Ig-like domain-containing protein (A0AAA9T0J6), Bos taurus

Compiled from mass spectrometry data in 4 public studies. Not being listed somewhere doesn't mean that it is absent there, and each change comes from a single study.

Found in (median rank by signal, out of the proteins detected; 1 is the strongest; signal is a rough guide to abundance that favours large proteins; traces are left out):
kidney — rank 110 of 5200 (1 study)
blastocyst — rank 300 of 2300 (1 study)
cerebral cortex — rank 360 of 1200 (1 study)
arcuate nucleus — rank 1200 of 4300 (1 study)